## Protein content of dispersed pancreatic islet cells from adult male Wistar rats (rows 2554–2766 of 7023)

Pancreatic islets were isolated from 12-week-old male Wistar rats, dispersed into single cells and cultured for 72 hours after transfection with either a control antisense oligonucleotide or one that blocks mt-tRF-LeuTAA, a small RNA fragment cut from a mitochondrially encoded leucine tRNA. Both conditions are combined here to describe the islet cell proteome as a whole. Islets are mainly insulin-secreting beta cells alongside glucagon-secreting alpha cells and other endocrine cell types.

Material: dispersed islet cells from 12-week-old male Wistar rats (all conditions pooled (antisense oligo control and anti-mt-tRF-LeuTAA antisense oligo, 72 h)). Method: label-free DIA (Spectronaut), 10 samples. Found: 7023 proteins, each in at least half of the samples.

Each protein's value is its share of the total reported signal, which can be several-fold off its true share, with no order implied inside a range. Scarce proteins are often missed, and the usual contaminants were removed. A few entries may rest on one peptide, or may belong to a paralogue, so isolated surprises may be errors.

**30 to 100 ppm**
Aars2
Abca3
Acbd5
Acsl4
Acta1
Acyp1
Agpat3
Alg11
Alg5
Amacr
Angptl8
Ankrd44
Anks1a
Anxa3
Arfip2
Armc1
Arvcf
As3mt
Atp6v1g1
Atp8b1
Babam1
Bckdk
Becn1
Brk1
Bsn
Ca5b
Casp9
Ccdc124
Ccdc51
Cd200
Cdc73
Cds2
Cep170b
Cfap36
Chpf
Cnbp
Colgalt1
Commd2
Coq9
Cox7a2l
Csnk1a1
Ctnnd2
Ctr9
Ctsc
Cyp20a1
Dap3
Dctn4
Dcun1d1
Ddx39a
Dennd10
Dnaja4
Dnajc11
Dnajc8
Drg2
Edem3
Efr3b
Epn1
Exosc10
Exosc4
Uncharacterized protein (F1M265)
THUMP domain-containing protein (F7FA68)
Fah
Flad1
Fscn1
Fut8
Fxn
Gad1
Gga2
Golim4
Gsdmd
Gtf2b
Gtf3c4
Hectd1
Hectd4
Hmgn5
Hook2
Hsd3b7
Ift20
Impact
Ints3
Irf2bpl
Isca2
Itgav
Itm2b
Kdm1a
Kif1b
Lamc1
Limch1
Lman2l
Lmo7
LOC102553099
LOC103689940
LOC500956
Lsm14b
Man2b2
Mblac2
Mbnl2
Mcfd2
Me3
Miga2
Mospd2
Mrpl37
Mrpl38
Mrpl50
Mt-co1
Mta1
Mtmr9
Mylk
Naa35
Nck1
Nck2
Ndrg3
Ndufa3
Ndufaf4
Ndufb6
Nectin2
Neo1
Nfxl1
Nsdhl
Nufip2
Nup153
Nup50
Nup58
Oas1a
Oat
Osbpl8
Paf1
Parp12
Pax6
Pcyt1a
Pdcd11
Pde1c
Pdf
Pdpr
Pea15
Pelo
Pik3c3
Plin2
Pnma8b
Pofut1
Ppif
Ppig
Ppm1e
Ppm1f
Ppp2r5e
Ppp6c
Prorsd1
Prpsap1
Rab33b
Rab8a
Ralb
Rbm12
RGD1310429
Rnps1
Robo1
Rpf1
Rpl36a
Rps29
Saraf
Sbds
Scamp1
Sema4b
Serpinb9
Sf3a2
Sin3a
Sipa1l3
Slc33a1
Slc37a4
Smap1
Smarca4
Snw1
Snx18
Sorcs2
St6gal1
Stau1
Stk3
Stmn1
Stx8
Stxbp3
Swap70
Tars2
Tbc1d13
Tbc1d17
Tbcc
Tbl3
Tgfbi
Tm9sf1
Tmem167a
Tmem214
Tmem30a
Tnpo3
Tomm40
Tor3a
Trim3
Trip4
Ttgn1
Tubb1
Ubfd1
Ucn3
Upb1
Usp10
Vamp7
Vps35l
Vps4a
Vps51
Vps52
Vta1
Xab2
Xpo5
Zc3h11a
Zfp326
Zyx
Zzef1